== Bordetella pertussis BP3652 Cytochrome c asssembly protein [Q7VT98] ==

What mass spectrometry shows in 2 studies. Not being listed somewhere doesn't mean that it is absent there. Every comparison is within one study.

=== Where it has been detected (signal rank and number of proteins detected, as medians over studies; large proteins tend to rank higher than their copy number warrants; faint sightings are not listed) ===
* cultured cells | rank 780 of 2300 (1 study)

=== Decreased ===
* iron-depleted vs iron-replete medium, wild type, in Bordetella pertussis Tohama I cultured in Steiner-Scholte medium: quantified only in WT iron-replete (n=4)
* iron-depleted vs iron-replete medium, hfq mutant, in Bordetella pertussis Tohama I cultured in Steiner-Scholte medium: quantified only in hfq mutant iron-replete (n=4)
* 50 mM MgSO4 modulating conditions vs non-modulating conditions, in wild type, in Bordetella pertussis Tohama I cells grown in Stainer-Scholte medium: 1.8-fold (n=5)